## Zea mays D-3-phosphoglycerate dehydrogenase (PGDH1_1) [A0A3L6FR28]

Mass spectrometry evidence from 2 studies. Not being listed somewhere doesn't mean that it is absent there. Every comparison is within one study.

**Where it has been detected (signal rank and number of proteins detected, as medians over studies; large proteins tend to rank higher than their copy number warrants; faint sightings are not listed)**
• embryo [no. 140 of 1700 (1 study)]
• callus [no. 270 of 1400 (1 study)]

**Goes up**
• callus induced from mature embryo (one month) vs mature embryo, in callus induced in culture from mature zygotic embryos of maize Tuxpeño VS-535 vs mature zygotic embryos of maize Tuxpeño VS-535: 2.4x (n=3)

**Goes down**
• mature embryo vs immature embryo, in mature zygotic embryos of maize Tuxpeño VS-535 vs immature zygotic embryos of maize Tuxpeño VS-535: 2.6x (n=3)
• drought (40% field capacity) vs ambient moisture (80% field capacity), both with autoclaved inoculum, in roots of greenhouse-grown maize plants inoculated with Andropogon virginicus soil rhizobiota: 1.5x (n=3)